Coatomer subunit beta (COPB1) in Cavia porcellus

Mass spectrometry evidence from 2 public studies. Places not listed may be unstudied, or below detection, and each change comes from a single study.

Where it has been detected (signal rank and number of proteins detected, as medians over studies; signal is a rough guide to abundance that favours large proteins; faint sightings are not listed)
- sclera: no. 210 of 6100 (1 study)
- choroid: no. 340 of 6700 (1 study)
- retina: no. 440 of 6600 (1 study)
- cochlea: no. 440 of 1300 (1 study)